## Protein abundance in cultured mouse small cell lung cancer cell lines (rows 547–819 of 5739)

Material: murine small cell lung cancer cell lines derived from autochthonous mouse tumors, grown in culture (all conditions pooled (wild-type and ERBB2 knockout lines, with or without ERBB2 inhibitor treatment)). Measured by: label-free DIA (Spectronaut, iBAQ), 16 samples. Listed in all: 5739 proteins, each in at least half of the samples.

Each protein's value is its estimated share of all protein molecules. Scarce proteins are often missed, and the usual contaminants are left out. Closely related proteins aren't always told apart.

| rank | gene | protein name | amount (%) |
| --- | --- | --- | --- |
| 547 | Rsl1d1 | Ribosomal L1 domain-containing protein 1 | 0.026 |
| 548 | Ctsd | Cathepsin D | 0.026 |
| 549 | Psmd3 | 26S proteasome non-ATPase regulatory subunit 3 | 0.026 |
| 550 | Eif3m | Eukaryotic translation initiation factor 3 subunit M | 0.026 |
| 551 | Srsf5 | Serine/arginine-rich splicing factor 5 | 0.026 |
| 552 | Mybbp1a | Myb-binding protein 1A | 0.026 |
| 553 | Mtap | S-methyl-5'-thioadenosine phosphorylase | 0.026 |
| 554 | Aars1 | Alanine--tRNA ligase, cytoplasmic | 0.026 |
| 555 | Ewsr1 | RNA-binding protein EWS | 0.026 |
| 556 | Cox17 | Cytochrome c oxidase copper chaperone | 0.026 |
| 557 | Rab10 | Ras-related protein Rab-10 | 0.026 |
| 558 | Eif3e | Eukaryotic translation initiation factor 3 subunit E | 0.026 |
| 559 | Chchd2 | Coiled-coil-helix-coiled-coil-helix domain-containing protein 2 | 0.026 |
| 560 | Nop56 | Nucleolar protein 56 | 0.026 |
| 561 | Canx | Calnexin | 0.026 |
| 562 | Rnh1 | Ribonuclease inhibitor | 0.026 |
| 563 | Dhx9 | ATP-dependent RNA helicase A | 0.026 |
| 564 | Ruvbl2 | RuvB-like 2 | 0.026 |
| 565 | Actg1 | Actin, cytoplasmic 2 | 0.025 |
| 566 | Arhgap1 | Rho GTPase-activating protein 1 | 0.025 |
| 567 | Arpp19 | cAMP-regulated phosphoprotein 19 | 0.025 |
| 568 | Cacybp | Calcyclin-binding protein | 0.025 |
| 569 | Vps29 | Vacuolar protein sorting-associated protein 29 | 0.025 |
| 570 | Psme2 | Proteasome activator complex subunit 2 | 0.025 |
| 571 | Aprt | Adenine phosphoribosyltransferase | 0.025 |
| 572 | Akr1b8 | Aldose reductase-related protein 2 | 0.025 |
| 573 | Dpp3 | Dipeptidyl peptidase 3 | 0.025 |
| 574 | Etfb | Electron transfer flavoprotein subunit beta | 0.025 |
| 575 | Psma4 | Proteasome subunit alpha type-4 | 0.025 |
| 576 | Adss2 | Adenylosuccinate synthetase isozyme 2 | 0.025 |
| 577 | Rtcb | RNA-splicing ligase RtcB homolog | 0.025 |
| 578 | Nop58 | Nucleolar protein 58 | 0.025 |
| 579 | Lap3 | Cytosol aminopeptidase | 0.025 |
| 580 | Rpn1 | Dolichyl-diphosphooligosaccharide--protein glycosyltransferase subunit 1 | 0.025 |
| 581 | Sf1 | Splicing factor 1 | 0.025 |
| 582 | Akr1a1 | Aldo-keto reductase family 1 member A1 | 0.025 |
| 583 | Nherf1 | Na(+)/H(+) exchange regulatory cofactor NHE-RF1 | 0.024 |
| 584 | Hmox1 | Heme oxygenase 1 | 0.024 |
| 585 | Acot9 | Acyl-coenzyme A thioesterase 9, mitochondrial | 0.024 |
| 586 | Ckap4 | Cytoskeleton-associated protein 4 | 0.024 |
| 587 | Mapk3 | Mitogen-activated protein kinase 3 | 0.024 |
| 588 | Tars1 | Threonine--tRNA ligase 1, cytoplasmic | 0.024 |
| 589 | Ube2k | Ubiquitin-conjugating enzyme E2 K | 0.024 |
| 590 | Matr3 | Matrin-3 | 0.024 |
| 591 | Psmd13 | 26S proteasome non-ATPase regulatory subunit 13 | 0.024 |
| 592 | Raly | RNA-binding protein Raly | 0.024 |
| 593 | Pdlim5 | PDZ and LIM domain protein 5 | 0.024 |
| 594 | Psmd6 | 26S proteasome non-ATPase regulatory subunit 6 | 0.024 |
| 595 | Cat | Catalase | 0.024 |
| 596 | Snd1 | Staphylococcal nuclease domain-containing protein 1 | 0.024 |
| 597 | Lin7c | Protein lin-7 homolog C | 0.024 |
| 598 | Slc3a2 | Amino acid transporter heavy chain SLC3A2 | 0.024 |
| 599 | Eftud2 | 116 kDa U5 small nuclear ribonucleoprotein component | 0.024 |
| 600 | Idh3g | Isocitrate dehydrogenase [NAD] subunit gamma 1, mitochondrial | 0.024 |
| 601 | Itpa | Inosine triphosphate pyrophosphatase | 0.024 |
| 602 | Dkc1 | H/ACA ribonucleoprotein complex subunit DKC1 | 0.023 |
| 603 | Ilf2 | Interleukin enhancer-binding factor 2 | 0.023 |
| 604 | Ddb1 | DNA damage-binding protein 1 | 0.023 |
| 605 | Apex1 | DNA repair nuclease/redox regulator APEX1 | 0.023 |
| 606 | Ap2s1 | AP-2 complex subunit sigma | 0.023 |
| 607 | Stmn1 | Stathmin | 0.023 |
| 608 | Psph | Phosphoserine phosphatase | 0.023 |
| 609 | Snrnp40 | U5 small nuclear ribonucleoprotein 40 kDa protein | 0.023 |
| 610 | Myef2 | Myelin expression factor 2 | 0.023 |
| 611 | Mcm6 | DNA replication licensing factor MCM6 | 0.023 |
| 612 | Ddx1 | ATP-dependent RNA helicase DDX1 | 0.023 |
| 613 | Pea15 | Astrocytic phosphoprotein PEA-15 | 0.023 |
| 614 | Gsta4 | Glutathione S-transferase A4 | 0.023 |
| 615 | Cops6 | COP9 signalosome complex subunit 6 | 0.023 |
| 616 | Sqor | Sulfide:quinone oxidoreductase, mitochondrial | 0.023 |
| 617 | Pdcd6ip | Programmed cell death 6-interacting protein | 0.023 |
| 618 | Chordc1 | Cysteine and histidine-rich domain-containing protein 1 | 0.023 |
| 619 | Pycr2 | Pyrroline-5-carboxylate reductase 2 | 0.023 |
| 620 | Atp5f1d | ATP synthase F(1) complex subunit delta, mitochondrial | 0.023 |
| 621 | Snrpf | Small nuclear ribonucleoprotein F | 0.023 |
| 622 | Psmb3 | Proteasome subunit beta type-3 | 0.023 |
| 623 | Srsf2 | Serine/arginine-rich splicing factor 2 | 0.023 |
| 624 | Psmd4 | 26S proteasome non-ATPase regulatory subunit 4 | 0.023 |
| 625 | Vapa | Vesicle-associated membrane protein-associated protein A | 0.023 |
| 626 | Fubp1 | Far upstream element-binding protein 1 | 0.023 |
| 627 | Rad23b | UV excision repair protein RAD23 homolog B | 0.023 |
| 628 | Mcts1 | Malignant T-cell-amplified sequence 1 | 0.022 |
| 629 | Snrpa1 | U2 small nuclear ribonucleoprotein A' | 0.022 |
| 630 | Sec22b | Vesicle-trafficking protein SEC22b | 0.022 |
| 631 | Abce1 | ATP-binding cassette sub-family E member 1 | 0.022 |
| 632 | Gpd2 | Glycerol-3-phosphate dehydrogenase, mitochondrial | 0.022 |
| 633 | Fhl2 | Four and a half LIM domains protein 2 | 0.022 |
| 634 | Mars1 | Methionine--tRNA ligase, cytoplasmic | 0.022 |
| 635 | Ruvbl1 | RuvB-like 1 | 0.022 |
| 636 | Dnaja1 | DnaJ homolog subfamily A member 1 | 0.022 |
| 637 | Pfdn5 | Prefoldin subunit 5 | 0.022 |
| 638 | Echs1 | Enoyl-CoA hydratase, mitochondrial | 0.022 |
| 639 | Rbm14 | RNA-binding protein 14 | 0.022 |
| 640 | Psme1 | Proteasome activator complex subunit 1 | 0.022 |
| 641 | Cbx1 | Chromobox protein homolog 1 | 0.022 |
| 642 | Tma7 | Translation machinery-associated protein 7 | 0.022 |
| 643 | Clic4 | Chloride intracellular channel protein 4 | 0.022 |
| 644 | Sqstm1 | Sequestosome-1 | 0.022 |
| 645 | Hsd17b10 | 3-hydroxyacyl-CoA dehydrogenase type-2 | 0.022 |
| 646 | Rtn4 | Reticulon-4 | 0.022 |
| 647 | Me1 | NADP-dependent malic enzyme | 0.022 |
| 648 | Mcm4 | DNA replication licensing factor MCM4 | 0.022 |
| 649 | Snrpc | U1 small nuclear ribonucleoprotein C | 0.021 |
| 650 | Psmd12 | 26S proteasome non-ATPase regulatory subunit 12 | 0.021 |
| 651 | Psmc3 | 26S proteasome regulatory subunit 6A | 0.021 |
| 652 | Suclg1 | Succinate--CoA ligase [ADP/GDP-forming] subunit alpha, mitochondrial | 0.021 |
| 653 | Erp29 | Endoplasmic reticulum resident protein 29 | 0.021 |
| 654 | Atp5mf | ATP synthase F(0) complex subunit f, mitochondrial | 0.021 |
| 655 | S100a16 | Protein S100-A16 | 0.021 |
| 656 | Arpc5 | Actin-related protein 2/3 complex subunit 5 | 0.021 |
| 657 | Celf1 | CUGBP Elav-like family member 1 | 0.021 |
| 658 | Psmb7 | Proteasome subunit beta type-7 | 0.021 |
| 659 | Nans | N-acetylneuraminate-9-phosphate synthase | 0.021 |
| 660 | Rab6a | Ras-related protein Rab-6A | 0.021 |
| 661 | Basp1 | Brain acid soluble protein 1 | 0.021 |
| 662 | Pin1 | Peptidyl-prolyl cis-trans isomerase NIMA-interacting 1 | 0.021 |
| 663 | Uqcrh | Cytochrome b-c1 complex subunit 6, mitochondrial | 0.021 |
| 664 | Pafah1b2 | Platelet-activating factor acetylhydrolase IB subunit alpha2 | 0.021 |
| 665 | Eif3g | Eukaryotic translation initiation factor 3 subunit G | 0.021 |
| 666 | Sarnp | SAP domain-containing ribonucleoprotein | 0.021 |
| 667 | Lonp1 | Lon protease homolog, mitochondrial | 0.021 |
| 668 | Cd2ap | CD2-associated protein | 0.021 |
| 669 | Gart | Trifunctional purine biosynthetic protein adenosine-3 | 0.021 |
| 670 | Arf6 | ADP-ribosylation factor 6 | 0.021 |
| 671 | Map2k1 | Dual specificity mitogen-activated protein kinase kinase 1 | 0.021 |
| 672 | Npc2 | NPC intracellular cholesterol transporter 2 | 0.021 |
| 673 | Nedd4 | E3 ubiquitin-protein ligase NEDD4 | 0.021 |
| 674 | Hadhb | Trifunctional enzyme subunit beta, mitochondrial | 0.021 |
| 675 | Gspt1 | Eukaryotic peptide chain release factor GTP-binding subunit ERF3A | 0.021 |
| 676 | Pitpnb | Phosphatidylinositol transfer protein beta isoform | 0.021 |
| 677 | Thrap3 | Thyroid hormone receptor-associated protein 3 | 0.021 |
| 678 | Npm3 | Nucleoplasmin-3 | 0.021 |
| 679 | Sbds | Ribosome maturation protein SBDS | 0.021 |
| 680 | Ide | Insulin-degrading enzyme | 0.021 |
| 681 | Tmpo | Lamina-associated polypeptide 2, isoforms alpha/zeta | 0.021 |
| 682 | Cmpk1 | UMP-CMP kinase | 0.021 |
| 683 | Timm9 | Mitochondrial import inner membrane translocase subunit Tim9 | 0.02 |
| 684 | Carhsp1 | Calcium-regulated heat stable protein 1 | 0.02 |
| 685 | Slirp | SRA stem-loop-interacting RNA-binding protein, mitochondrial | 0.02 |
| 686 | Metap1 | Methionine aminopeptidase 1 | 0.02 |
| 687 | Macroh2a1 | Core histone macro-H2A.1 | 0.02 |
| 688 | Elob | Elongin-B | 0.02 |
| 689 | Prdx4 | Peroxiredoxin-4 | 0.02 |
| 690 | Crip1 | Cysteine-rich protein 1 | 0.02 |
| 691 | Pfdn6 | Prefoldin subunit 6 | 0.02 |
| 692 | Farsa | Phenylalanine--tRNA ligase alpha subunit | 0.02 |
| 693 | Pfdn2 | Prefoldin subunit 2 | 0.02 |
| 694 | Rab5a | Ras-related protein Rab-5A | 0.02 |
| 695 | Mthfd1 | C-1-tetrahydrofolate synthase, cytoplasmic | 0.02 |
| 696 | Sdha | Succinate dehydrogenase [ubiquinone] flavoprotein subunit, mitochondrial | 0.02 |
| 697 | Fkbp2 | Peptidyl-prolyl cis-trans isomerase FKBP2 | 0.02 |
| 698 | Hadha | Trifunctional enzyme subunit alpha, mitochondrial | 0.02 |
| 699 | Myg1 | MYG1 exonuclease | 0.02 |
| 700 | Naa10 | N-alpha-acetyltransferase 10 | 0.02 |
| 701 | Pdcd6 | Programmed cell death protein 6 | 0.02 |
| 702 | Qars1 | Glutamine--tRNA ligase | 0.02 |
| 703 | Zyx | Zyxin | 0.02 |
| 704 | Upf1 | Regulator of nonsense transcripts 1 | 0.02 |
| 705 | Tyms | Thymidylate synthase | 0.02 |
| 706 | Usp14 | Ubiquitin carboxyl-terminal hydrolase 14 | 0.02 |
| 707 | C1qbp | Complement component 1 Q subcomponent-binding protein, mitochondrial | 0.02 |
| 708 | Snx12 | Sorting nexin-12 | 0.02 |
| 709 | Memo1 | Protein MEMO1 | 0.019 |
| 710 | Sf3b3 | Splicing factor 3B subunit 3 | 0.019 |
| 711 | Adsl | Adenylosuccinate lyase | 0.019 |
| 712 | Trmt112 | Multifunctional methyltransferase subunit TRM112-like protein | 0.019 |
| 713 | Arcn1 | Coatomer subunit delta | 0.019 |
| 714 | Vcl | Vinculin | 0.019 |
| 715 | Ctnnb1 | Catenin beta-1 | 0.019 |
| 716 | F3 | Tissue factor | 0.019 |
| 717 | Ddx6 | Probable ATP-dependent RNA helicase DDX6 | 0.019 |
| 718 | Iars1 | Isoleucine--tRNA ligase, cytoplasmic | 0.019 |
| 719 | Cavin1 | Caveolae-associated protein 1 | 0.019 |
| 720 | Mapk1 | Mitogen-activated protein kinase 1 | 0.019 |
| 721 | Edf1 | Endothelial differentiation-related factor 1 | 0.019 |
| 722 | Snx3 | Sorting nexin-3 | 0.019 |
| 723 | Pgls | 6-phosphogluconolactonase | 0.019 |
| 724 | Pak2 | Serine/threonine-protein kinase PAK 2 | 0.019 |
| 725 | Rab18 | Ras-related protein Rab-18 | 0.019 |
| 726 | Lars1 | Leucine--tRNA ligase, cytoplasmic | 0.019 |
| 727 | Vasp | Vasodilator-stimulated phosphoprotein | 0.019 |
| 728 | Epcam | Epithelial cell adhesion molecule | 0.019 |
| 729 | Gstm2 | Glutathione S-transferase Mu 2 | 0.019 |
| 730 | Ostf1 | Osteoclast-stimulating factor 1 | 0.019 |
| 731 | Hadh | Hydroxyacyl-coenzyme A dehydrogenase, mitochondrial | 0.019 |
| 732 | Tmod3 | Tropomodulin-3 | 0.018 |
| 733 | Anp32e | Acidic leucine-rich nuclear phosphoprotein 32 family member E | 0.018 |
| 734 | Eif3j1 | Eukaryotic translation initiation factor 3 subunit J-A | 0.018 |
| 735 | Capza2 | F-actin-capping protein subunit alpha-2 | 0.018 |
| 736 | Tecr | Very-long-chain enoyl-CoA reductase | 0.018 |
| 737 | Txnrd1 | Thioredoxin reductase 1, cytoplasmic | 0.018 |
| 738 | Casp3 | Caspase-3 | 0.018 |
| 739 | Acaa2 | 3-ketoacyl-CoA thiolase, mitochondrial | 0.018 |
| 740 | Fen1 | Flap endonuclease 1 | 0.018 |
| 741 | Sar1b | Small COPII coat GTPase SAR1B | 0.018 |
| 742 | Adh5 | Alcohol dehydrogenase class-3 | 0.018 |
| 743 | Cops2 | COP9 signalosome complex subunit 2 | 0.018 |
| 744 | Xpnpep1 | Xaa-Pro aminopeptidase 1 | 0.018 |
| 745 | Mrpl12 | Large ribosomal subunit protein bL12m | 0.018 |
| 746 | Nip7 | 60S ribosome subunit biogenesis protein NIP7 homolog | 0.018 |
| 747 | Rbm8a | RNA-binding protein 8A | 0.018 |
| 748 | Tsn | Translin | 0.018 |
| 749 | Tjp2 | Tight junction protein 2 | 0.018 |
| 750 | Atp5mk | ATP synthase F(0) complex subunit k, mitochondrial | 0.018 |
| 751 | Ndrg1 | Protein NDRG1 | 0.018 |
| 752 | Pnp | Purine nucleoside phosphorylase | 0.018 |
| 753 | Ilk | Scaffold protein ILK | 0.018 |
| 754 | Aifm1 | Apoptosis-inducing factor 1, mitochondrial | 0.018 |
| 755 | H1-5 | Histone H1.5 | 0.018 |
| 756 | Polr2k | DNA-directed RNA polymerases I, II, and III subunit RPABC4 | 0.018 |
| 757 | Prep | Prolyl endopeptidase | 0.018 |
| 758 | Dnpep | Aspartyl aminopeptidase | 0.018 |
| 759 | Lsm6 | U6 snRNA-associated Sm-like protein LSm6 | 0.018 |
| 760 | Sumo2 | Small ubiquitin-related modifier 2 | 0.018 |
| 761 | Clta | Clathrin light chain A | 0.018 |
| 762 | Nhp2 | H/ACA ribonucleoprotein complex subunit 2 | 0.018 |
| 763 | Sri | Sorcin | 0.018 |
| 764 | Anxa11 | Annexin A11 | 0.018 |
| 765 | Tes | Testin | 0.018 |
| 766 | Acot7 | Cytosolic acyl coenzyme A thioester hydrolase | 0.018 |
| 767 | Purb | Transcriptional regulator protein Pur-beta | 0.018 |
| 768 | Eif4a2 | Eukaryotic initiation factor 4A-II | 0.018 |
| 769 | Sh3glb1 | Endophilin-B1 | 0.018 |
| 770 | Cfl2 | Cofilin-2 | 0.017 |
| 771 | Gspt2 | Eukaryotic peptide chain release factor GTP-binding subunit ERF3B | 0.017 |
| 772 | Ppp1r14b | Protein phosphatase 1 regulatory subunit 14B | 0.017 |
| 773 | Itga3 | Integrin alpha-3 | 0.017 |
| 774 | Vars1 | Valine--tRNA ligase | 0.017 |
| 775 | Samhd1 | Deoxynucleoside triphosphate triphosphohydrolase SAMHD1 | 0.017 |
| 776 | Aip | AH receptor-interacting protein | 0.017 |
| 777 | Bcap31 | B-cell receptor-associated protein 31 | 0.017 |
| 778 | Psmb4 | Proteasome subunit beta type-4 | 0.017 |
| 779 | Phpt1 | 14 kDa phosphohistidine phosphatase | 0.017 |
| 780 | Hypk | Huntingtin-interacting protein K | 0.017 |
| 781 | Eif3k | Eukaryotic translation initiation factor 3 subunit K | 0.017 |
| 782 | Uba2 | SUMO-activating enzyme subunit 2 | 0.017 |
| 783 | Pin4 | Peptidyl-prolyl cis-trans isomerase NIMA-interacting 4 | 0.017 |
| 784 | Tra2a | Transformer-2 protein homolog alpha | 0.017 |
| 785 | Tmed2 | Transmembrane emp24 domain-containing protein 2 | 0.017 |
| 786 | Pard6b | Partitioning defective 6 homolog beta | 0.017 |
| 787 | Rab1a | Ras-related protein Rab-1A | 0.017 |
| 788 | Sh3bgrl3 | SH3 domain-binding glutamic acid-rich-like protein 3 | 0.017 |
| 789 | Hnrnph2 | Heterogeneous nuclear ribonucleoprotein H2 | 0.017 |
| 790 | Dync1h1 | Cytoplasmic dynein 1 heavy chain 1 | 0.017 |
| 791 | Dynlrb1 | Dynein light chain roadblock-type 1 | 0.017 |
| 792 | Pitpna | Phosphatidylinositol transfer protein alpha isoform | 0.017 |
| 793 | Ralb | Ras-related protein Ral-B | 0.017 |
| 794 | Rab1b | Ras-related protein Rab-1B | 0.017 |
| 795 | Dpysl2 | Dihydropyrimidinase-related protein 2 | 0.017 |
| 796 | Rnps1 | RNA-binding protein with serine-rich domain 1 | 0.017 |
| 797 | Ptgs2 | Prostaglandin G/H synthase 2 | 0.017 |
| 798 | Pacsin2 | Protein kinase C and casein kinase substrate in neurons protein 2 | 0.017 |
| 799 | Ppp1ca | Serine/threonine-protein phosphatase PP1-alpha catalytic subunit | 0.017 |
| 800 | Lsm4 | U6 snRNA-associated Sm-like protein LSm4 | 0.017 |
| 801 | Impa1 | Inositol monophosphatase 1 | 0.017 |
| 802 | Ttc9c | Tetratricopeptide repeat protein 9C | 0.017 |
| 803 | Pcmt1 | Protein-L-isoaspartate(D-aspartate) O-methyltransferase | 0.017 |
| 804 | Ddx39b | Spliceosome RNA helicase Ddx39b | 0.017 |
| 805 | H2ac21 | Histone H2A type 2-B | 0.016 |
| 806 | Mtco2 | Cytochrome c oxidase subunit 2 | 0.016 |
| 807 | Mcm5 | DNA replication licensing factor MCM5 | 0.016 |
| 808 | Yars1 | Tyrosine--tRNA ligase, cytoplasmic | 0.016 |
| 809 | Ddah1 | N(G),N(G)-dimethylarginine dimethylaminohydrolase 1 | 0.016 |
| 810 | Copa | Coatomer subunit alpha | 0.016 |
| 811 | Psmd1 | 26S proteasome non-ATPase regulatory subunit 1 | 0.016 |
| 812 | Ddx21 | Nucleolar RNA helicase 2 | 0.016 |
| 813 | Sumo1 | Small ubiquitin-related modifier 1 | 0.016 |
| 814 | Hdac1 | Histone deacetylase 1 | 0.016 |
| 815 | Mcm2 | DNA replication licensing factor MCM2 | 0.016 |
| 816 | Flnc | Filamin-C | 0.016 |
| 817 | Lamtor3 | Ragulator complex protein LAMTOR3 | 0.016 |
| 818 | Dut | Deoxyuridine 5'-triphosphate nucleotidohydrolase | 0.016 |
| 819 | Eny2 | Transcription and mRNA export factor ENY2 | 0.016 |